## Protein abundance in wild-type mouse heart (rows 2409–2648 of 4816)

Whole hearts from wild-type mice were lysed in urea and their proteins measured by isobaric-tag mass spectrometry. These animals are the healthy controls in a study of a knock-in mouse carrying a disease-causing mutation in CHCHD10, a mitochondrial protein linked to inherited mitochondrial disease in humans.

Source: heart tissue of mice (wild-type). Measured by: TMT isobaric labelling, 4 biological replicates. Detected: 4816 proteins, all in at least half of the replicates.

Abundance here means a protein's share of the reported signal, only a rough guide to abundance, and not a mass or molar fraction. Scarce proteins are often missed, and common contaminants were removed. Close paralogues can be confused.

BOS complex subunit NCLN (Ncln): 18 ppm; Eukaryotic translation elongation factor 1 epsilon-1 (Eef1e1): 18 ppm; Calcineurin B homologous protein 1 (Chp1): 18 ppm; Peptidyl-prolyl cis-trans isomerase FKBP5 (Fkbp5): 18 ppm; Uroporphyrinogen decarboxylase (Urod): 18 ppm; Nardilysin (Nrdc): 18 ppm; Phosphoribosyl pyrophosphate synthase-associated protein 1 (Prpsap1): 18 ppm; Mitochondrial Rho GTPase 2 (Rhot2): 18 ppm; Properdin (Cfp): 18 ppm; TIP41-like protein (Tiprl): 18 ppm; Superkiller complex protein 8 (Skic8): 18 ppm; Calcineurin subunit B type 1 (Ppp3r1): 18 ppm; Carbonyl reductase [NADPH] 3 (Cbr3): 18 ppm; Ras-related protein Rap-1b (Rap1b): 18 ppm; DnaJ homolog subfamily C member 30, mitochondrial (Dnajc30): 18 ppm; 55 kDa erythrocyte membrane protein (Mpp1): 18 ppm.
Microtubule-associated tumor suppressor candidate 2 homolog (Mtus2): 18 ppm; Coiled-coil domain-containing protein 6 (Ccdc6): 18 ppm; CDK5 regulatory subunit-associated protein 3 (Cdk5rap3): 18 ppm; Very-long-chain enoyl-CoA reductase (Tecr): 18 ppm; Endoglin (Eng): 18 ppm; SWI/SNF-related matrix-associated actin-dependent regulator of chromatin subfamily A member 5 (Smarca5): 18 ppm; Putative lipid scramblase CLPTM1 (Clptm1): 18 ppm; Nuclear transport factor 2 (Nutf2): 18 ppm; Heterogeneous nuclear ribonucleoprotein H2 (Hnrnph2): 18 ppm; Acidic leucine-rich nuclear phosphoprotein 32 family member B (Anp32b): 18 ppm; Protein NipSnap homolog 1 (Nipsnap1): 18 ppm; Large ribosomal subunit protein bL27m (Mrpl27): 18 ppm; Nucleolar RNA helicase 2 (Ddx21): 18 ppm; Major urinary protein 18 (Mup18/Mup6/Mup11/…): 18 ppm; Osteoclast-stimulating factor 1 (Ostf1): 18 ppm; Asparagine synthetase [glutamine-hydrolyzing] (Asns): 18 ppm.
WD repeat-containing protein 13 (Wdr13): 18 ppm; Nuclear factor 1 B-type (Nfib): 18 ppm; Protein kinase C alpha type (Prkca): 18 ppm; Ran GTPase-activating protein 1 (Rangap1): 18 ppm; V-type proton ATPase subunit H (Atp6v1h): 18 ppm; Prostacyclin synthase (Ptgis): 18 ppm; Translocon-associated protein subunit alpha (Ssr1): 18 ppm; GTP-binding protein RAD (Rrad): 18 ppm; Glutathione reductase, mitochondrial (Gsr): 18 ppm; THO complex subunit 4 (Alyref/Alyref2): 18 ppm; Tryptophan--tRNA ligase, mitochondrial (Wars2): 17 ppm; Wolframin (Wfs1): 17 ppm; Glycerol-3-phosphate phosphatase (Pgp): 17 ppm; Na(+)/H(+) exchange regulatory cofactor NHE-RF1 (Nherf1): 17 ppm; Dolichyl-diphosphooligosaccharide--protein glycosyltransferase subunit STT3A (Stt3a): 17 ppm; Complex III assembly factor LYRM7 (Lyrm7): 17 ppm.
Selenoprotein F (Selenof): 17 ppm; Ig kappa chain V-V region L6 (P01638): 17 ppm; ADP-ribosylation factor 6 (Arf6): 17 ppm; Selenide, water dikinase 1 (Sephs1): 17 ppm; Cysteine and histidine-rich domain-containing protein 1 (Chordc1): 17 ppm; SUMO-activating enzyme subunit 2 (Uba2): 17 ppm; Coiled-coil domain-containing protein 22 (Ccdc22): 17 ppm; Peroxidasin homolog (Pxdn): 17 ppm; Cytosolic 10-formyltetrahydrofolate dehydrogenase (Aldh1l1): 17 ppm; Myeloid leukemia factor 2 (Mlf2): 17 ppm; Charged multivesicular body protein 3 (Chmp3): 17 ppm; Complement component C1q receptor (Cd93): 17 ppm; Mitochondrial outer membrane protein SLC25A46 (Slc25a46): 17 ppm; Ubiquitin-fold modifier-conjugating enzyme 1 (Ufc1): 17 ppm; Transcobalamin-2 (Tcn2): 17 ppm; MAP7 domain-containing protein 1 (Map7d1): 17 ppm.
H/ACA ribonucleoprotein complex subunit DKC1 (Dkc1): 17 ppm; Transcription elongation regulator 1 (Tcerg1): 17 ppm; Mannosyl-oligosaccharide glucosidase (Mogs): 17 ppm; Macrophage-capping protein (Capg): 17 ppm; Nucleolar protein 56 (Nop56): 17 ppm; Platelet-activating factor acetylhydrolase IB subunit alpha2 (Pafah1b2): 17 ppm; Amidophosphoribosyltransferase (Ppat): 17 ppm; Heterogeneous nuclear ribonucleoprotein L-like (Hnrnpll): 17 ppm; Drebrin (Dbn1): 17 ppm; Trafficking protein particle complex subunit 11 (Trappc11): 17 ppm; Popeye domain-containing protein 1 (Popdc1): 17 ppm; Neudesin (Nenf): 17 ppm; 1,5-anhydro-D-fructose reductase (Akr1e2): 17 ppm; Eukaryotic translation initiation factor 4E type 3 (Eif4e3): 17 ppm; Protein phosphatase 1G (Ppm1g): 17 ppm; Diphosphoinositol polyphosphate phosphohydrolase 1 (Nudt3): 17 ppm.
COMM domain-containing protein 10 (Commd10): 17 ppm; Calponin-3 (Cnn3): 17 ppm; Charged multivesicular body protein 2b (Chmp2b): 17 ppm; Core histone macro-H2A.2 (Macroh2a2): 17 ppm; Metalloendopeptidase OMA1, mitochondrial (Oma1): 17 ppm; F-box only protein 2 (Fbxo2): 17 ppm; Geranylgeranyl transferase type-2 subunit alpha (Rabggta): 17 ppm; Protein phosphatase PTC7 homolog (Pptc7): 17 ppm; Histone deacetylase 2 (Hdac2): 17 ppm; Histone H3.1 (H3c1/H3c2): 17 ppm; Legumain (Lgmn): 17 ppm; Protein preY, mitochondrial (Pyurf): 17 ppm; CMRF35-like molecule 9 (Cd300lg): 17 ppm; GDH/6PGL endoplasmic bifunctional protein (H6pd): 17 ppm; Putative adenosylhomocysteinase 3 (Ahcyl2): 17 ppm; RNA-binding protein FXR2 (Fxr2): 17 ppm.
U2 small nuclear ribonucleoprotein A' (Snrpa1): 17 ppm; Guanine nucleotide-binding protein-like 1 (Gnl1): 17 ppm; Nucleoside diphosphate kinase 3 (Nme3): 17 ppm; U4/U6 small nuclear ribonucleoprotein Prp31 (Prpf31): 17 ppm; Histone deacetylase complex subunit SAP18 (Sap18): 16 ppm; Beta-2-syntrophin (Sntb2): 16 ppm; Nck-associated protein 1 (Nckap1): 16 ppm; Tubulin beta-2B chain (Tubb2b): 16 ppm; Centrin-2 (Cetn2): 16 ppm; Rab GTPase-binding effector protein 1 (Rabep1): 16 ppm; Major prion protein (Prnp): 16 ppm; Oxysterol-binding protein-related protein 1 (Osbpl1a): 16 ppm; Golgin subfamily A member 3 (Golga3): 16 ppm; General transcription factor II-I (Gtf2i): 16 ppm; Myosin regulatory light polypeptide 9 (Myl9): 16 ppm; Vacuolar-sorting protein SNF8 (Snf8): 16 ppm.
Metallothionein-1 (Mt1): 16 ppm; ADP-ribosylation factor 4 (Arf4): 16 ppm; Deaminated glutathione amidase (Nit1): 16 ppm; Tetratricopeptide repeat protein 7B (Ttc7b): 16 ppm; UBX domain-containing protein 4 (Ubxn4): 16 ppm; Coiled-coil domain-containing protein 25 (Ccdc25): 16 ppm; Ras-related protein Rab-4B (Rab4b): 16 ppm; Beta-mannosidase (Manba): 16 ppm; Coatomer subunit gamma-2 (Copg2): 16 ppm; Large ribosomal subunit protein uL2m (Mrpl2): 16 ppm; Bis(5'-nucleosyl)-tetraphosphatase [asymmetrical] (Nudt2): 16 ppm; SEC23-interacting protein (Sec23ip): 16 ppm; Methionine--tRNA ligase, mitochondrial (Mars2): 16 ppm; Methylthioribose-1-phosphate isomerase (Mri1): 16 ppm; Protein pelota homolog (Pelo): 16 ppm; Tubulin-specific chaperone C (Tbcc): 16 ppm.
Immunity-related GTPase family M protein 1 (Irgm1): 16 ppm; Fibronectin type III and SPRY domain-containing protein 2 (Fsd2): 16 ppm; Peptidyl-prolyl cis-trans isomerase FKBP7 (Fkbp7): 16 ppm; E3 ubiquitin-protein ligase HECTD1 (Hectd1): 16 ppm; Chromobox protein homolog 5 (Cbx5): 16 ppm; Corticosteroid-binding globulin (Serpina6): 16 ppm; Ester hydrolase C11orf54 homolog (Q91V76): 16 ppm; Immunoglobulin kappa chain variable 6-25 (Igkv6-25): 16 ppm; Carbonic anhydrase 4 (Ca4): 16 ppm; Calcineurin B homologous protein 3 (Tesc): 16 ppm; Deoxynucleotidyltransferase terminal-interacting protein 2 (Dnttip2): 16 ppm; CD151 antigen (Cd151): 16 ppm; Mitochondrial inner membrane protein OXA1L (Oxa1l): 16 ppm; Alpha-ketoglutarate-dependent dioxygenase FTO (Fto): 16 ppm; Isoamyl acetate-hydrolyzing esterase 1 homolog (Iah1): 16 ppm; Integrin beta-1-binding protein 2 (Itgb1bp2): 16 ppm.
Frataxin, mitochondrial (Fxn): 16 ppm; Mannose-binding protein C (Mbl2): 16 ppm; Dedicator of cytokinesis protein 9 (Dock9): 16 ppm; SH2/SH3 adapter protein Nck1 (Nck1): 16 ppm; Serine/arginine-rich splicing factor 5 (Srsf5): 16 ppm; EPM2A-interacting protein 1 (Epm2aip1): 16 ppm; Small nuclear ribonucleoprotein G (Snrpg): 16 ppm; Calcium-regulated heat stable protein 1 (Carhsp1): 16 ppm; Sodium/potassium-transporting ATPase subunit beta-2 (Atp1b2): 16 ppm; Large ribosomal subunit protein uL4m (Mrpl4): 16 ppm; Prolyl-tRNA synthetase associated domain-containing protein 1 (Prorsd1): 16 ppm; Large ribosomal subunit protein uL23m (Mrpl23): 16 ppm; HIG1 domain family member 1A, mitochondrial (Higd1a): 16 ppm; Neural cell adhesion molecule L1 (L1cam): 16 ppm; Ras-related protein Rab-5A (Rab5a): 15 ppm; Leucine-rich repeat-containing protein 39 (Lrrc39): 15 ppm.
Syntenin-1 (Sdcbp): 15 ppm; Popeye domain-containing protein 2 (Popdc2): 15 ppm; Argininosuccinate synthase (Ass1): 15 ppm; Inter-alpha-trypsin inhibitor heavy chain H3 (Itih3): 15 ppm; StAR-related lipid transfer protein 5 (Stard5): 15 ppm; Ras-related protein Ral-B (Ralb): 15 ppm; Complexin-2 (Cplx2): 15 ppm; Mitochondrial Rho GTPase 1 (Rhot1): 15 ppm; Ubiquitin carboxyl-terminal hydrolase 4 (Usp4): 15 ppm; WD40 repeat-containing protein SMU1 (Smu1): 15 ppm; FAST kinase domain-containing protein 2, mitochondrial (Fastkd2): 15 ppm; Charged multivesicular body protein 5 (Chmp5): 15 ppm; Vacuolar protein sorting-associated protein 37C (Vps37c): 15 ppm; Cell adhesion molecule 4 (Cadm4): 15 ppm; COMM domain-containing protein 8 (Commd8): 15 ppm; Inactive phospholipase C-like protein 1 (Plcl1): 15 ppm.
N-lysine methyltransferase SMYD2 (Smyd2): 15 ppm; Large ribosomal subunit protein uL16m (Mrpl16): 15 ppm; Nuclear pore complex protein Nup98-Nup96 (Nup98): 15 ppm; Nuclear pore glycoprotein p62 (Nup62): 15 ppm; cAMP-regulated phosphoprotein 19 (Arpp19): 15 ppm; Peptide deformylase, mitochondrial (Pdf): 15 ppm; GTPase HRas (Hras): 15 ppm; Iron-sulfur cluster co-chaperone protein HscB (Hscb): 15 ppm; Nucleolysin TIAR (Tial1): 15 ppm; Apolipoprotein B-100 (Apob): 15 ppm; Large ribosomal subunit protein eL43 (Rpl37a): 15 ppm; Synaptic vesicle membrane protein VAT-1 homolog-like (Vat1l): 15 ppm; Myotonin-protein kinase (Dmpk): 15 ppm; TBC1 domain family member 4 (Tbc1d4): 15 ppm; Polyadenylate-binding protein 2 (Pabpn1): 15 ppm; Apoptosis-associated speck-like protein containing a CARD (Pycard): 15 ppm.
Deoxyribonuclease TATDN1 (Tatdn1): 15 ppm; E3 ubiquitin-protein ligase RBX1 (Rbx1): 15 ppm; Ubiquitin-fold modifier 1 (Ufm1): 15 ppm; SRSF protein kinase 2 (Srpk2): 15 ppm; Proteasome subunit beta type-8 (Psmb8): 15 ppm; Nuclear pore complex protein Nup54 (Nup54): 15 ppm; Charged multivesicular body protein 1B1 (Chmp1b1/Chmp1b2): 15 ppm; Costars family protein ABRACL (Abracl): 15 ppm; HBS1-like protein (Hbs1l): 15 ppm; Succinate dehydrogenase assembly factor 2, mitochondrial (Sdhaf2): 15 ppm; Large ribosomal subunit protein bL17m (Mrpl17): 15 ppm; Lipoyl synthase, mitochondrial (Lias): 15 ppm; Torsin-1A-interacting protein 1 (Tor1aip1): 15 ppm; Insulin-like growth factor-binding protein 7 (Igfbp7): 15 ppm; COMM domain-containing protein 2 (Commd2): 15 ppm; Anthrax toxin receptor 2 (Antxr2): 15 ppm.
Ubiquitin-associated domain-containing protein 1 (Ubac1): 15 ppm; Xaa-Arg dipeptidase (Pm20d2): 15 ppm; ER membrane protein complex subunit 2 (Emc2): 15 ppm; Ubiquitin-conjugating enzyme E2 R2 (Ube2r2): 15 ppm; Synaptophysin-like protein 1 (Sypl1): 15 ppm; Cholinesterase (Bche): 15 ppm; Pentatricopeptide repeat-containing protein 2, mitochondrial (Ptcd2): 15 ppm; B-cell receptor-associated protein 29 (Bcap29): 14 ppm; Intercellular adhesion molecule 2 (Icam2): 14 ppm; Thymocyte nuclear protein 1 (Thyn1): 14 ppm; Homeodomain-only protein (Hopx): 14 ppm; Protein O-mannosyl-transferase TMTC3 (Tmtc3): 14 ppm; Extracellular matrix protein 1 (Ecm1): 14 ppm; GTP-binding protein Rheb (Rheb): 14 ppm; Dynactin subunit 6 (Dctn6): 14 ppm; RNA-binding protein Ro60 (RO60): 14 ppm.
Fetuin-B (Fetub): 14 ppm; Synaptosomal-associated protein 47 (Snap47): 14 ppm; Intermembrane lipid transfer protein VPS13A (Vps13a): 14 ppm; Beta-catenin-like protein 1 (Ctnnbl1): 14 ppm; WD repeat-containing protein 37 (Wdr37): 14 ppm; PDZ and LIM domain protein 7 (Pdlim7): 14 ppm; ATP-dependent RNA helicase DHX15 (Dhx15): 14 ppm; Dip2c protein (Dip2c): 14 ppm; RNA polymerase II-associated protein 3 (Rpap3): 14 ppm; Large ribosomal subunit protein bL20m (Mrpl20): 14 ppm; Reticulocalbin-1 (Rcn1): 14 ppm; Protein canopy homolog 3 (Cnpy3): 14 ppm; Protoporphyrinogen oxidase (Ppox): 14 ppm; Extracellular superoxide dismutase [Cu-Zn] (Sod3): 14 ppm; SPARC (Sparc): 14 ppm; Interferon-inducible double-stranded RNA-dependent protein kinase activator A (Prkra): 14 ppm.